Title: gluQ (Glutamyl-Q tRNA(Asp) synthetase), Escherichia coli

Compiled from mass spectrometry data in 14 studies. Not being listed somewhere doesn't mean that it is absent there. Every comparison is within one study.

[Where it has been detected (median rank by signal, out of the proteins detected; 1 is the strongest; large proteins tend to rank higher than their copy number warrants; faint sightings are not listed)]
- cultured cells: no. 1300 of 2200 (9 studies, middle half 950 to 1600)
- cultured cells (Escherichia coli with Escherichia virus T7): no. 1700 of 2700 (1 study)

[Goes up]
- CP4-57 prophage deletion vs wild type, both with pMW118 vector, in Escherichia coli BW25113 cultures carrying the pMW118 vector: 1.5× (n=3)
- rpoB H526Y mutant vs wild type, in Escherichia coli MG1655 cultures grown to mid-log phase: 4.1× (n=3)
- 20S particles vs 30S particles, both in rneΔMTS strain, in 20S particles from sucrose gradients of Escherichia coli K-12 cells vs 30S ribosomal particles from sucrose gradients of Escherichia coli K-12 cells: 5.7× (n=3)
- 5x rnpA49 amplification vs rnpA49 parent, both at 40 C, in Escherichia coli K-12 MG1655 cultures: 1.8× (n=2)

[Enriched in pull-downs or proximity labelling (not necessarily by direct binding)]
- DXPS pull-down vs blank control, in pull-downs from Escherichia coli MG1655 lysate with His-tag immobilized DXPS: 2.7× (n=3, technical repeats)
- DXPS-ABP 1 adduct pull-down vs biotin control, in pull-downs from Escherichia coli MG1655 lysate with immobilized DXPS-ABP 1 adducts: 4.1× (n=3, technical repeats)